Title: Caenorhabditis elegans Cytochrome c 2.1 (cyc-2.1) [P19974]

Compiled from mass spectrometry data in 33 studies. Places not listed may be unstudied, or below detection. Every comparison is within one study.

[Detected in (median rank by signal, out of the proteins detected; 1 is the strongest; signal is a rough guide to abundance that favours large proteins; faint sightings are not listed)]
  dauer larva: no. 83 of 3100 (1 study)
  larva: no. 130 of 3300 (1 study)
  whole body: no. 190 of 4900 (8 studies, middle half 150 to 570)
  gravid adult: no. 160 of 3400 (1 study)
  adult worm: no. 130 of 2100 (1 study)
  L4 larva: no. 180 of 3800 (2 studies, 150 to 210)
  whole organism: no. 190 of 3800 (7 studies, 61 to 440)
  gonad: no. 160 of 2500 (1 study)
  intestine: no. 190 of 2100 (1 study)
  whole worm: no. 180 of 1400 (1 study)
  whole animal: no. 440 of 4700 (4 studies, 260 to 700)
  germline: no. 190 of 720 (1 study)
  young adult: no. 400 of 3000 (4 studies, 100 to 1200)
  embryo: no. 640 of 1900 (1 study)

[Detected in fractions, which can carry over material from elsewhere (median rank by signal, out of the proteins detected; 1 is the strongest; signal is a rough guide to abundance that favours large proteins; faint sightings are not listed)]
  whole-animal lysate, soluble fraction: no. 87 of 4000 (1 study)
  L4 larva, mitochondria: no. 300 of 5900 (1 study)
  whole animal, polysomes: no. 580 of 2900 (1 study)
  whole animal, insoluble fraction: no. 960 of 3900 (1 study)

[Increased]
  added Sip1 vs no added chaperone [soluble fraction of lysate from non-synchronized hsp-17 deletion Caenorhabditis elegans heated at 37 °C]: 1.7× (n=4)
  day 5 vs day 1 of adulthood, wild type [whole adult C. elegans worms]: 1.8× (n=4)
  daf-2(e1370) vs wild type, both at day 15 of adulthood [whole adult C. elegans worms]: 3.4× (n=4)

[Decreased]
  day 6 vs day 0, wild type [insoluble protein aggregates from Caenorhabditis elegans]: 2.8× (n=3)
  added Sip1 vs no added chaperone [insoluble fraction of lysate from non-synchronized hsp-17 deletion Caenorhabditis elegans heated at 37 °C]: 7.1× (n=4)
  day 15 vs day 1 of adulthood, wild type [whole adult C. elegans worms]: 2.5× (n=4)
  adult day 12 vs adult day 2, both control RNAi [whole adult Caenorhabditis elegans worms fed E. coli HT115]: 1.7× (n=5)
  rpn-6 RNAi vs empty vector RNAi [whole day 5 adult Caenorhabditis elegans worms]: 2.1× (n=3)

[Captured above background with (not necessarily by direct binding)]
  TurboID::NPP-14 pull-down vs TurboID::PIE-1 3'UTR control [TurboID proximity-labelling pull-downs from adult Caenorhabditis elegans]: 8.4× (n=3)

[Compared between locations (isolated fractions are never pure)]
  gonad vs intestine [Caenorhabditis elegans]: 2.1× lower (n=3)